# LOC100783346 – NTP_transferase domain-containing protein, Glycine max

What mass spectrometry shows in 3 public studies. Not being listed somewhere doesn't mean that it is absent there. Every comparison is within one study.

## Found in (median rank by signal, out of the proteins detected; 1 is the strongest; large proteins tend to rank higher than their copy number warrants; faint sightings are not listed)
  leaf | #2800 of 7200 (1 study)
  alternative protein food | #2200 of 4300 (1 study)
  root | #2800 of 5500 (1 study)